Title: Toxoplasma gondii Transmembrane protein (TGGT1_225555)

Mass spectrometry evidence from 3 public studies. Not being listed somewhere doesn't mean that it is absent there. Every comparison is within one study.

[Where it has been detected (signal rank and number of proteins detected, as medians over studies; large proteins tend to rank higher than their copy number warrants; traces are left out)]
• tachyzoites [no. 3200 of 4800 (2 studies, 2700 to 3600)]

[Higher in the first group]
• Toxoplasma gondii tachyzoites (RH dKU80 background) complemented with TgPRO, grown in human fibroblasts and isolated | 1% oxygen vs 21% oxygen, in parasites with wild-type TgPRO | 1.7× (n=3)
• Toxoplasma gondii tachyzoites (RH dKU80 background) complemented with TgPRO, grown in human fibroblasts and isolated | 1% oxygen vs 21% oxygen, in parasites with RNA-binding-deficient TgPRO mutant | 1.4× (n=3)